## Pseudomonas putida gtsC, Mannose/glucose ABC transporter, permease protein

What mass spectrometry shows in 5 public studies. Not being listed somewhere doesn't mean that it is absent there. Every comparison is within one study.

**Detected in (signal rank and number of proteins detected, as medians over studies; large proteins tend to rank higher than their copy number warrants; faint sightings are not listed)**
  cultured cells  rank 920 of 2000 (5 studies, 340 to 1300)

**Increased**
  Pseudomonas putida KT2440 CRISPRi strains engineered for isoprenol production | CRISPRi PP_0368+PP_0528+PP_0812 vs control strain | 1.7x (n=3)
  Pseudomonas putida KT2440 CRISPRi strains engineered for isoprenol production | CRISPRi PP_0812+PP_0813+PP_0814 vs control strain | 1.6x (n=3)
  Pseudomonas putida KT2440 cells | 0.5 uM PQQ vs DMSO, start-phase culture | 1.7x (n=4)

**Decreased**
  Pseudomonas putida KT2440 strain HGL0496 cultured in M9 glucose medium | isoprenol vs no isoprenol | 1.8x (n=3)
  Pseudomonas putida KT2440 strain HGL0500 cultured in M9 glucose medium | isoprenol vs no isoprenol | 2x (n=3)
  Pseudomonas putida KT2440 strain HGL0638 cultured in M9 glucose medium | isoprenol vs no isoprenol | 7.2x (n=3)
  Pseudomonas putida KT2440 strain HGL0640 cultured in M9 glucose medium | isoprenol vs no isoprenol | 2.2x (n=3)
  Pseudomonas putida KT2440 CRISPRi strains engineered for isoprenol production | CRISPRi PP_0368+PP_0751+PP_0812+PP_0815 vs control strain | 3.8x (n=3)
  Pseudomonas putida KT2440 CRISPRi strains engineered for isoprenol production | CRISPRi PP_0368+PP_0812+PP_0813+PP_0815 vs control strain | 2.7x (n=3)
  Pseudomonas putida KT2440 CRISPRi strains engineered for isoprenol production | CRISPRi PP_0368+PP_0812+PP_0815+PP_2136 vs control strain | 2.8x (n=3)
  Pseudomonas putida KT2440 CRISPRi strains engineered for isoprenol production | CRISPRi PP_0751+PP_4192 vs control strain | 2.3x (n=3); this study has 3 more such comparisons
  rhamnolipid-producing Pseudomonas putida JAG1 (KT2440 derivative) cells grown in M9 mineral medium | acetate vs glucose as sole carbon source | quantified only in Glucose (n=5)